Stfa2 – Stefin-2, Mus musculus

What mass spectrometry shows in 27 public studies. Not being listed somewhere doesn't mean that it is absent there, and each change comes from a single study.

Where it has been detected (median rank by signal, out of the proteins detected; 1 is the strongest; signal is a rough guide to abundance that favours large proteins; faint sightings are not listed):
- Hoxb8-derived neutrophils: no. 14 of 3900 (1 study)
- monocytic MDSCs: no. 320 of 1900 (1 study)
- myeloid-derived suppressor cells: no. 140 of 340 (1 study)
- blood myeloid cells: no. 620 of 6000 (1 study)
- lung neutrophils: no. 620 of 4000 (2 studies, 600 to 650)
- bone marrow neutrophils: no. 650 of 3700 (4 studies, 430 to 1100)
- kidney abscess (Mus musculus with Staphylococcus aureus): no. 580 of 2100 (1 study)
- fetal liver HSPCs: no. 980 of 3300 (1 study)
- synovial fluid: no. 820 of 2000 (1 study)
- bone marrow: no. 1500 of 6200 (3 studies, 1200 to 1700)
- back skin: no. 1200 of 3600 (1 study)
- forepaw: no. 1300 of 3500 (1 study)
- blood progenitor cells: no. 2200 of 8300 (1 study)
- abscess interface (Mus musculus with Staphylococcus aureus): no. 1200 of 2200 (1 study)
- blood plasma: no. 1300 of 2400 (1 study)
- leukemia stem cells: no. 2300 of 6100 (2 studies, 740 to 3900)
- Ba/F3 cells: no. 2100 of 4900 (1 study)
- spleen: no. 2800 of 7500 (3 studies, 400 to 4200)
- pelvis: no. 3600 of 6100 (1 study)
- femur: no. 3700 of 6200 (1 study)
- AML cells: no. 3700 of 5600 (1 study)
- skeletal muscle: no. 4500 of 7500 (2 studies, 3300 to 5600)
- forearm bone: no. 4300 of 6400 (1 study)

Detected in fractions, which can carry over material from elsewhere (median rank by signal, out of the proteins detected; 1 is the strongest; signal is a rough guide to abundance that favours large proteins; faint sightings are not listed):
- bone marrow neutrophils, neutrophil extracellular traps: no. 600 of 4600 (1 study)
- bone marrow neutrophils, neutrophil extracellular traps (Mus musculus with SFTS virus): no. 950 of 4200 (1 study)

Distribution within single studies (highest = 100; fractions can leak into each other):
- bone marrow 100, spleen 41, lung 22

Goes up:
- adenine-induced chronic kidney disease vs control diet, both vehicle-treated — tibial bone marrow of adult male C57BL/6JCrl mice — 2.2-fold (n=5)
- adenine-induced chronic kidney disease vs control diet, both vehicle-treated — tibial cortical bone of adult male C57BL/6JCrl mice with bone marrow removed — 2.6-fold (n=5)
- RDEB vs wild type, 3-4 weeks old — forepaws of mice — 11-fold (n=3)
- day 4 neutrophils vs day 0 progenitors, control cells — neutrophils differentiated from mouse Hoxb8 cells for 4 days vs mouse Hoxb8 cell-derived progenitors, before differentiation — 470-fold (n=3)
- AML1-ETO-driven vs MLL-AF9-driven leukemia — leukemia stem cell-enriched GFP+Kit+ bone marrow cells from mice transplanted with LSK cells transduced with an oncogene — 3.2-fold (n=4)
- monocytic MDSC vs TAM — purified monocytic myeloid-derived suppressor cells differentiated ex vivo from bone marrow of C57BL/6 mice vs ex vivo differentiated bone marrow-derived myeloid cells of C57BL/6 mice cultured in B16F0-MCSF conditioned medium — 28-fold (n=3)
- imiquimod with vehicle gel vs vehicle gel only — back skin of adult mice — 13-fold (n=6)

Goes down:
- GATA-2 -77 enhancer mutant vs wild type — FACS-sorted blood progenitor cells from mice — 20-fold (n=3)
- 4 weeks vs 1 week of age — kidney of C57BL/6J mice — quantified only in 1 week (n=10)
- zileuton vs vehicle gel, both with imiquimod — back skin of adult mice — 2.3-fold (n=6)
- cligosiban vs vehicle gel, both with imiquimod — back skin of adult mice — 2.1-fold (n=6)
- anti-IL-17RA antibody vs vehicle gel, both with imiquimod — back skin of adult mice — 1.6-fold (n=6)
- 4 weeks vs 1 week of age — spleen of C57BL/6J mice — 36-fold (n=10)

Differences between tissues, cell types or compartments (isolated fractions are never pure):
- abscess vs cortex, 4 days post infection — Mus musculus — quantified only in Abscess 4 dpi (n=3)